APZ42_022509, Phosphoribosyl pyrophosphate synthase-associated protein in Daphnia magna [A0A164VLK5]

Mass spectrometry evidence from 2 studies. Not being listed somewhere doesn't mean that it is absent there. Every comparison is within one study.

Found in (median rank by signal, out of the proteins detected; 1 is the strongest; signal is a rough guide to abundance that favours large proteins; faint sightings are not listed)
• whole organism — #1300 of 2300 (1 study)
• gut — #2000 of 5000 (1 study)
• whole body — #1900 of 4400 (1 study)